**ARMC1 (Armadillo repeat-containing protein 1) in Bos taurus**

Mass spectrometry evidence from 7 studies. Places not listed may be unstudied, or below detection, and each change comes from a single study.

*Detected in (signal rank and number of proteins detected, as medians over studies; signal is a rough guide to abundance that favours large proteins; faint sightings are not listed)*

  embryo | rank 770 of 1700 (1 study)
  8-12 cell embryo | rank 760 of 1600 (1 study)
  4-6 cell embryo | rank 1100 of 1600 (1 study)
  soft palate epithelial cells (Bos taurus with Foot-and-mouth disease virus) | rank 1500 of 2400 (1 study)
  blastocyst | rank 1500 of 2300 (1 study)
  MDBK cells (Bos taurus with Caprine alphaherpesvirus 1) | rank 1900 of 3100 (1 study)
  MDBK cells | rank 2000 of 3100 (1 study)
  myoblasts | rank 2700 of 4800 (1 study)
  kidney | rank 3100 of 5200 (1 study)